**Arabidopsis thaliana Protein INVOLVED IN DE NOVO 2 (IDN2)**

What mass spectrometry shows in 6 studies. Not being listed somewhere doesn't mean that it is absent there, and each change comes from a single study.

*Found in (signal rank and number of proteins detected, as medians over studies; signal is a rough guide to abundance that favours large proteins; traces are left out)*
* cell suspension culture  no. 1900 of 4800 (1 study)
* embryo  no. 1200 of 1900 (1 study)
* seedling  no. 2700 of 5800 (3 studies, 2100 to 3800)
* whole plant  no. 3700 of 10000 (1 study)

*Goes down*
* lon1-1 mutant vs wild type Col-0 — 8-day-old dark-grown seedlings of Arabidopsis thaliana — 1.7x (n=3)